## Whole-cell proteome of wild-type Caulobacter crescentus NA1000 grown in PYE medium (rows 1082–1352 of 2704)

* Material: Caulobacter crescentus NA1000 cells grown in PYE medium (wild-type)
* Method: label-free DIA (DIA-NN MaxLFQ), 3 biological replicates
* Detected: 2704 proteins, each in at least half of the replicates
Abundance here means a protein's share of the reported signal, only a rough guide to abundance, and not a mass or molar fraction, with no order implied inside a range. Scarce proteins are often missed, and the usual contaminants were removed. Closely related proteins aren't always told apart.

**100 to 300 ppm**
gene,protein_name
acrB,Cation/multidrug efflux pump AcrB
CCNA_00065,S-adenosylmethionine-dependent methyltransferase
CCNA_00090,UDP-glucose 4-epimerase
CCNA_00096,L-asparaginase
CCNA_00157,Glyoxalase family protein
CCNA_00188,ABC transporter ATP-binding protein
CCNA_00227,Methyltransferase
CCNA_00302,Imidazolonepropionase-related amidohydrolase
CCNA_00444,Chemotaxis protein methyltransferase
CCNA_00456,Beta-N-acetylhexosaminidase
CCNA_00694,ATP-dependent DNA helicase
CCNA_00728,Uncharacterized protein
CCNA_00804,ASC-1 homology domain protein
CCNA_00909,Uncharacterized protein
CCNA_01021,TonB-dependent receptor
CCNA_01083,HATPase superfamily protein
CCNA_01174,LysR-family transcriptional regulator
CCNA_01203,TonB-dependent receptor
CCNA_01226,LPS export ABC transporter periplasmic protein LptC
CCNA_01240,Two-component response regulator
CCNA_01263,Pyruvate dehydrogenase E1 component
CCNA_01347,DUF2490 domain-containing protein
CCNA_01376,Glutathione S-transferase
CCNA_01409,Delta-aminolevulinic acid dehydratase
CCNA_01430,DNA-binding protein
CCNA_01463,Phospho-2-dehydro-3-deoxyheptonate aldolase
CCNA_01493,Cysteine synthase
CCNA_01618,Type-5 uracil-DNA glycosylase
CCNA_01642,Gluconate 5-dehydrogenase
CCNA_01681,RimI-like acetyltransferase
CCNA_01698,"Endo-1,3-1,4-beta glucanase-related protein"
CCNA_01704,Cytochrome c
CCNA_01714,Spx/MgsR-related protein
CCNA_01717,Uncharacterized protein
CCNA_01769,ABC transporter ATP-binding protein
CCNA_01814,Histidine kinase
CCNA_01821,Nucleoside triphosphate pyrophosphohydrolase
CCNA_01835,ABC transporter ATP-binding protein
CCNA_01929,Uncharacterized protein
CCNA_02062,DNA repair protein RecN
CCNA_02090,Exodeoxyribonuclease III
CCNA_02106,TonB-dependent outer membrane receptor
CCNA_02190,Penicillin-binding protein
CCNA_02193,DUF1697 domain-containing protein
CCNA_02211,Zinc ribbon domain protein
CCNA_02223,"Beta-lactamase, type II"
CCNA_02264,ThiJ/PfpI family
CCNA_02307,Cyclohexadienyl dehydrogenase
CCNA_02335,Inositol monophosphatase family protein
CCNA_02426,"Ribonuclease, CafA family"
CCNA_02457,Nitropropane dioxygenase/trans-enoyl-CoA reductase family protein
CCNA_02471,Cobalt-zinc-cadmium resistance protein czcC
CCNA_02472,Cobalt-zinc-cadmium resistance protein czcB
CCNA_02501,Type IV secretion system protein virB4
CCNA_02523,Uncharacterized protein
CCNA_02557,Acyl-CoA thioesterase II
CCNA_02592,Thioesterase
CCNA_02699,Guanine deaminase
CCNA_02774,Uncharacterized protein
CCNA_02831,DUF2272 domain-containing protein
CCNA_02848,Heme chaperone-apocytochrome heme-lyase
CCNA_02850,Cytochrome c-type biogenesis protein ccmI
CCNA_02944,DUF2059 domain-containing protein
CCNA_03009,Quinolinate phosphoribosyltransferase [decarboxylating]
CCNA_03013,Alkyl hydroperoxide reductase subunit F
CCNA_03025,MarR-family transcriptional regulator
CCNA_03028,Prephenate dehydratase
CCNA_03029,3-deoxy-manno-octulosonate cytidylyltransferase
CCNA_03030,Cytochrome c2
CCNA_03107,Cytidine deaminase
CCNA_03214,DUF983 domain-containing protein
CCNA_03227,TonB-dependent receptor
CCNA_03239,Putrescine-binding periplasmic protein
CCNA_03279,Short chain dehydrogenase
CCNA_03323,Phosphoserine transaminase
CCNA_03412,NAD(P) transhydrogenase subunit beta
CCNA_03422,Oligoendopeptidase F
CCNA_03431,Membrane-bound lytic murein transglycosylase B
CCNA_03491,Gluconate 5-dehydrogenase (Ga5DH)-related protein
CCNA_03602,Patatin family phospholipase domain protein
CCNA_03675,PAS-family sensor histidine kinase
CCNA_03683,Maleylpyruvate isomerase
CCNA_03684,Carbonic anhydrase
CCNA_03746,Acetylornithine deacetylase
CCNA_03773,Uncharacterized protein
CCNA_03774,Citrate lyase beta chain/citryl-CoA lyase subunit
CCNA_03811,LysR-family transcriptional regulator
CCNA_03862,Thiamine monophosphate synthase TenI
cdzD,Killing protein CdzD
cleA,Single domain receiver protein CleA
cpaE,Pilus assembly ATPase CpaE
cysC,Multifunctional fusion protein
dapF,Diaminopimelate epimerase
dgrA,Diguanylate receptor protein dgrA
divL,Histidine kinase
dnaX,DNA polymerase III subunit gamma/tau
flmE,S-adenosylmethionine-dependent methyltransferase related protein
gatC,Aspartyl/glutamyl-tRNA(Asn/Gln) amidotransferase subunit C
hflX,GTPase HflX
iatA,Inositol transport ATP-binding protein IatA
ilvD,Dihydroxy-acid dehydratase
kduI,4-deoxy-L-threo-5-hexosulose-uronate ketol-isomerase
lldD,L-lactate dehydrogenase
metN,Methionine import ATP-binding protein MetN
mnmA,tRNA-specific 2-thiouridylase MnmA
mreC,Cell shape-determining protein MreC
msrP,Protein-methionine-sulfoxide reductase catalytic subunit MsrP
murI,Glutamate racemase
nadK,NAD kinase
ntrC,Nitrogen assimilation regulatory protein NtrC
nuoL,NADH-quinone oxidoreductase chain L
phoB,Phosphate regulon transcriptional regulatory protein PhoB
phoH,Phosphate starvation-inducible protein PhoH
qoxA,Ubiquinol oxidase subunit 2
queA,S-adenosylmethionine:tRNA ribosyltransferase-isomerase
rfbB,"dTDP-glucose 4,6-dehydratase"
rimM,Ribosome maturation factor RimM
rsmG,Ribosomal RNA small subunit methyltransferase G
rsmH,Ribosomal RNA small subunit methyltransferase H
smpB,SsrA-binding protein
sufB,ABC transporter-associated protein SufB
tolA,TolA protein
xseA,Exodeoxyribonuclease 7 large subunit

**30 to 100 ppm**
gene,protein
acrB3,"Cation/multidrug efflux pump, AcrB family"
astD,N-succinylglutamate 5-semialdehyde dehydrogenase
CCNA_00067,YciI-like protein
CCNA_00087,PerM-family permease
CCNA_00122,DUF1232 domain-containing protein
CCNA_00141,Tetratricopeptide repeat family protein
CCNA_00189,Zinc-finger domain protein
CCNA_00214,TonB-dependent receptor
CCNA_00217,Thiol:disulfide interchange protein DsbD
CCNA_00250,Poly(3-hydroxyalkanoate) depolymerase
CCNA_00272,DNA recombination protein RmuC homolog
CCNA_00284,Pyrimidine 5'-nucleotidase family protein
CCNA_00304,3-deoxy-D-manno-octulosonic acid transferase
CCNA_00329,Ribosomal-protein-alanine acetyltransferase
CCNA_00350,DUF484 domain-containing protein
CCNA_00356,Outer membrane protein
CCNA_00514,Pirin
CCNA_00542,Uncharacterized protein
CCNA_00611,Beta-lactamase
CCNA_00613,Cyanophycinase
CCNA_00657,Type I restriction-modification system specificity subunit
CCNA_00695,Metal-dependent hydrolase
CCNA_00700,TonB-dependent receptor
CCNA_00708,Cobaltochelatase cobT subunit
CCNA_00726,Acyl-CoA dehydrogenase
CCNA_00750,FeaR-family transcriptional regulator
CCNA_00765,Uncharacterized protein
CCNA_00817,L-sorbosone dehydrogenase
CCNA_00923,Uncharacterized protein
CCNA_00957,Porin O
CCNA_00963,Organic hydroperoxide resistance protein
CCNA_00971,Hydroxyacylglutathione hydrolase
CCNA_01015,Multicopper oxidase PcoA
CCNA_01019,Beta-glucosidase
CCNA_01065,Glycosyltransferase
CCNA_01070,DUF599 domain-containing protein
CCNA_01085,Cytosine-specific methyltransferase
CCNA_01122,MA superfamily peptidase
CCNA_01125,Uncharacterized protein
CCNA_01162,Beta-D-glucoside glucohydrolase
CCNA_01196,Iron-regulated outer membrane virulence protein
CCNA_01204,UDP-glucuronate decarboxylase
CCNA_01218,Sphingosine kinase/diacylglycerol kinase-related protein
CCNA_01235,AcrR-family transcriptional regulator
CCNA_01245,23S rRNA methyltransferase
CCNA_01248,TetR-family transcriptional regulator
CCNA_01268,Cytochrome c
CCNA_01277,FAD-linked oxidoreductase
CCNA_01344,Lipoprotein
CCNA_01371,Uncharacterized protein
CCNA_01387,tRNA (Uracil-5-)-methyltransferase related protein
CCNA_01517,NrtR DNA-binding winged helix domain-containing protein
CCNA_01519,Universal stress protein family
CCNA_01521,Putative exported protein
CCNA_01559,2-deoxy-D-gluconate 3-dehydrogenase
CCNA_01566,DUF1244 domain-containing protein
CCNA_01585,TonB-dependent receptor
CCNA_01615,"Cell elongation specific D,D-transpeptidase"
CCNA_01686,Exopolyphosphatase GppA
CCNA_01713,2'-5' RNA ligase family protein
CCNA_01752,YicC-family protein
CCNA_01766,CsgG-related curli protein
CCNA_01832,Beta-glucosidase
CCNA_01847,SURF1-like protein
CCNA_01917,Alpha-methylacyl-CoA racemase
CCNA_01927,Enoyl-CoA hydratase
CCNA_01941,Cysteine desulfurase
CCNA_01942,Rrf2 family protein
CCNA_01966,Vitamin B12-dependent ribonucleotide reductase
CCNA_02005,Inosine-uridine nucleoside N-ribohydrolase
CCNA_02066,Phytoene/squalene synthase family protein
CCNA_02068,Mth938-like membrane protein
CCNA_02093,DUF885 domain-containing protein
CCNA_02181,Phosphatase/phosphohexomutase family protein
CCNA_02196,Inner membrane protein YccF
CCNA_02224,Methylenetetrahydrofolate reductase
CCNA_02257,FliN family protein
CCNA_02333,Lipid A biosynthesis lauroyl acyltransferase
CCNA_02354,"Phosphohydrolase, MutT/nudix family protein"
CCNA_02364,Methyl-accepting chemotaxis protein
CCNA_02405,"ABC membrane transporter, periplasmic component"
CCNA_02414,DadA-related amino acid oxidase
CCNA_02446,Glutathionylspermidine synthase family
CCNA_02458,Methylmalonyl-CoA mutase beta subunit
CCNA_02530,SAM-dependent methyltransferase
CCNA_02539,Aminotransferase
CCNA_02558,Enantioselective peptide amidase
CCNA_02600,S-formylglutathione hydrolase
CCNA_02689,2-oxo-4-hydroxy-4-carboxy-5-ureidoimidazoline decarboxylase
CCNA_02702,Xanthine dehydrogenase small subunit
CCNA_02779,LysM family peptidoglycan binding protein
CCNA_02842,Histidine kinase
CCNA_02873,Bleomycin resistance protein
CCNA_02935,Methyl-accepting chemotaxis protein
CCNA_02961,NeuB-family N-acetylneuraminate synthase
CCNA_03008,Putative PD-(D/E)xK nuclease protein
CCNA_03102,Uncharacterized protein
CCNA_03278,Aminobutyraldehyde dehydrogenase
CCNA_03299,Outer membrane protein oprM
CCNA_03315,Molybdopterin molybdenumtransferase
CCNA_03348,TIGR02594 family protein
CCNA_03502,YceI/cytochrome b561 periplasmic protein
CCNA_03528,Ribosomal RNA small subunit methyltransferase E
CCNA_03579,DUF883 domain-containing protein
CCNA_03597,Acetylglutamate kinase
CCNA_03686,Alpha2 macroglobulin domain-containing extracellular protein
CCNA_03731,"D,D-heptose 1,7-bisphosphate phosphatase"
CCNA_03733,Mannose-1-phosphate guanylyltransferase
CCNA_03821,Exodeoxyribonuclease III
CCNA_03848,ATP-grasp domain protein
CCNA_03861,Pyridoxal phosphate homeostasis protein
CCNA_03900,Uncharacterized protein
CCNA_03901,Uncharacterized protein
CCNA_03922,Glycosyltransferase family 1 protein
CCNA_03998,GT1/WbuB-like N-acetyl-L-fucosamine transferase
chvI,Two-component response regulator chvI
cpaF,Pilus assembly ATPase CpaF
dapB,4-hydroxy-tetrahydrodipicolinate reductase
dipI,Cell division protein DipI
flgD,Basal-body rod modification protein FlgD
flgE,Flagellar hook protein FlgE
fliL,Flagellar FliL protein
folE,GTP cyclohydrolase 1
ftsX,Cell division protein FtsX
hdaA,Chromosome replication regulator protein HdaA
katG,Catalase-peroxidase
leuA,2-isopropylmalate synthase
ligA,DNA ligase
lpxD,UDP-3-O-acylglucosamine N-acyltransferase
miaB,tRNA-2-methylthio-N(6)-dimethylallyladenosine synthase
msrB,Peptide methionine sulfoxide reductase MsrB
nth,Endonuclease III
pbp1A,Penicillin-insensitive transglycosylase
pbpY,DD-transpeptidase
pdxH,Pyridoxine/pyridoxamine 5'-phosphate oxidase
proB,Glutamate 5-kinase
queE,7-carboxy-7-deazaguanine synthase
rodZ,Helix-turn-helix DNA-binding protein RodZ
rpoH,RNA polymerase sigma factor RpoH
stpB,Stalk cross-band protein StpB
stpD,Stalk cross-band protein StpD
thiL,Thiamine-monophosphate kinase
tipF,"Cyclic-di-GMP phosphodiesterase, flagellum assembly factor TipF"
trmB,tRNA (guanine-N(7)-)-methyltransferase
trmD,tRNA (guanine-N(1)-)-methyltransferase
trmL,tRNA (cytidine(34)-2'-O)-methyltransferase
ubiB,2-polyprenylphenol 6-hydroxylase accessory protein UbiB
zapA,Cell division protein ZapA